**Arabidopsis thaliana DHAR1 (Glutathione S-transferase DHAR1, mitochondrial)**

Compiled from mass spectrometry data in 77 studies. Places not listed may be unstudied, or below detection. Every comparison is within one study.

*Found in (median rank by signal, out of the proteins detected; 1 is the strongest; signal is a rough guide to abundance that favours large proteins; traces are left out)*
- leaf epidermis: rank 120 of 3700 (1 study)
- leaf epidermis (Arabidopsis thaliana with Fusarium graminearum): rank 130 of 3600 (1 study)
- root: rank 150 of 4800 (7 studies, 96 to 620)
- leaf: rank 170 of 2300 (16 studies, middle half 120 to 300)
- dry seed: rank 210 of 2800 (1 study)
- seed: rank 150 of 1400 (3 studies, 97 to 160)
- seedling: rank 320 of 3900 (20 studies, middle half 200 to 480)
- whole plant: rank 380 of 4600 (5 studies, 110 to 870)
- shoot: rank 380 of 4100 (6 studies, 110 to 840)
- leaf trichomes: rank 270 of 940 (1 study)
- rosette: rank 460 of 2500 (5 studies, 170 to 650)
- seedling (Arabidopsis thaliana with Actinacidiphila bryophytorum): rank 450 of 2400 (1 study)
- seedling (Arabidopsis thaliana with Actinacidiphila cocklensis): rank 460 of 2400 (1 study)
- cell suspension culture: rank 900 of 4800 (1 study)
- cultured cells: rank 800 of 3500 (3 studies, 290 to 1400)

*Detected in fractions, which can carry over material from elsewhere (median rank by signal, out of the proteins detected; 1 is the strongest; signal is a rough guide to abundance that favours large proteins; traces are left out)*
- leaf apoplast, apoplastic fluid (Arabidopsis thaliana with Albugo laibachii): rank 29 of 2000 (1 study)
- leaf apoplast, apoplastic fluid (Arabidopsis thaliana with Albugo candida): rank 50 of 2000 (1 study)
- leaf, apoplastic fluid: rank 64 of 1300 (1 study)
- hypocotyl, cytosol: rank 130 of 2900 (1 study)
- seed, monosomes: rank 210 of 6300 (1 study)
- leaf apoplast, apoplastic fluid: rank 110 of 1400 (2 studies, 45 to 180)
- leaf, soluble fraction: rank 160 of 2000 (2 studies, 67 to 260)
- seed, polysomes: rank 440 of 5300 (1 study)
- cotyledon, soluble fraction: rank 270 of 1800 (1 study)
- leaf, Golgi apparatus: rank 190 of 730 (1 study)
- leaf, membranes: rank 440 of 2600 (1 study)
- cell suspension culture, soluble fraction: rank 1300 of 6000 (1 study)

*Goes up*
- jasmonic acid vs control medium — chromatin-enriched fraction of 5-day-old etiolated Arabidopsis thaliana Col-0 seedling shoots — 8.7x (n=2)
- low phosphate with jasmonic acid vs control medium — chromatin-enriched fraction of 5-day-old etiolated Arabidopsis thaliana Col-0 seedling shoots — 14x (n=3)
- jasmonic acid vs control medium — chromatin-enriched fraction of 5-day-old etiolated Arabidopsis thaliana al6 mutant seedling shoots — 12x (n=3)
- cold (5 °C, 7 days) in the dark vs 20 °C at standard light, both with dexamethasone — leaves of hydroponically grown Arabidopsis thaliana plants carrying dexamethasone-inducible Agrobacterium ipt (DEX:IPT) — 1.6x
- Cvi-0 vs Col-0, imbibed seeds, monosomal fraction — seeds of Arabidopsis thaliana accession Cvi-0 vs seeds of Arabidopsis thaliana accession Col-0 — 2x (n=3)
- 150 mM NaCl for 2 days vs untreated, in Col-0 — seedlings of Arabidopsis thaliana Col-0 — 2.2x (n=3)
- 150 mM NaCl for 2 days vs untreated, in bes1-D — seedlings of Arabidopsis thaliana bes1-D mutant — 3.1x (n=3)
- lincomycin vs untreated, in Col-0 — 6-day-old Arabidopsis thaliana Col-0 seedlings — 1.7x (n=3)
- carbon starvation vs control with carbon — Arabidopsis thaliana Col-0 plants — 2.1x (n=4)
- nitrogen starvation vs control with nitrogen, in atg5 knockout — Arabidopsis thaliana plants — 1.7x (n=4)
- carbon starvation vs control with carbon, in atg7 knockout — Arabidopsis thaliana plants — 1.5x (n=4)
- nitrogen starvation vs control with nitrogen, in atg7 knockout — Arabidopsis thaliana plants — 1.5x (n=4)
- carbon starvation vs control with carbon, in atg8 nine-gene mutant — Arabidopsis thaliana plants — 1.6x (n=4)

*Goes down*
- phosphate vs phosphate-starved — Arabidopsis thaliana suspension cell cultures — 2.7x (n=4)
- phosphite vs phosphate-starved — Arabidopsis thaliana suspension cell cultures — 2.2x (n=4)
- combined high light and chilling stress (72 h) vs control conditions, in Col-0 — rosette leaves of Arabidopsis thaliana Col-0 plants — 1.6x (n=3)
- ciaf1-1 mutant vs wild type Col-0 — leaves of mature rosette of Arabidopsis thaliana — 1.4x (n=2)
- amiNAA10 knockdown vs wild type — leaves of Arabidopsis thaliana — 2.4x (n=3)
- pNHP1 line vs wild type — leaves of 28-day-old Arabidopsis thaliana plants — 2.1x (n=3)
- pNHP2 line vs wild type — leaves of 28-day-old Arabidopsis thaliana plants — 1.9x (n=3)
- G. diazotrophicus PAL5 volatiles (21 days) vs no volatiles — roots of Arabidopsis thaliana seedlings — 2.4x (n=3)
- var1-1 mutant vs wild type, under cold stress at 12 °C — whole Arabidopsis thaliana plants — 2x (n=3)

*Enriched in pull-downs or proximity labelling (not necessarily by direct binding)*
- MKK2-TurboID pull-down vs TurboID alone — streptavidin-enriched biotinylated proteins from aerial parts of estradiol-induced transgenic Arabidopsis thaliana plants — quantified only in MKK2-TurboID (n=3)
- GFP-FREE1 pull-down vs GFP alone — anti-GFP pull-downs from Arabidopsis thaliana seedlings — quantified only in GFP-FREE1 (n=3)

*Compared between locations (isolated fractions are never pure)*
- purified trichomes vs trichome-depleted leaf — Arabidopsis thaliana — 9.5x lower (n=4)